Rhodotorula toruloides RHTO_06190, 60S ribosomal protein L27 [M7X1K0]

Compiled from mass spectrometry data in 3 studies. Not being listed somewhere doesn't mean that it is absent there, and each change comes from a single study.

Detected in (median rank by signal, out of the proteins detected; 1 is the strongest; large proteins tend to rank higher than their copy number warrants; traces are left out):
• cultured cells; #48 of 2800 (3 studies, 23 to 130)

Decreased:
• xylose vs glucose as sole carbon source [Rhodotorula toruloides CBS 14 cells grown in batch bioreactor cultures under nitrogen limitation]: 1.5× (n=3)
• adapted strain with 20 mmol/L H2O2 (171 h) vs parental strain without H2O2 (168 h), both in late stationary phase [Rhodotorula toruloides cells grown on xylose in batch bioreactors]: 1.5× (n=3)